**RIBC1, RIB43A-like with coiled-coils protein 1, Homo sapiens [Q8N443]**

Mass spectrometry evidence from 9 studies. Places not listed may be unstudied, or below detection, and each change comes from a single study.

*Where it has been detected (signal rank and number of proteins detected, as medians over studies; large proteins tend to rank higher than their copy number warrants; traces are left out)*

sperm	#1100 of 3300 (8 studies, middle half 810 to 1800)
nasal epithelium ALI culture	#2900 of 4300 (1 study)
nasal epithelium ALI culture (Homo sapiens with Severe acute respiratory syndrome coronavirus 2)	#3000 of 4300 (1 study)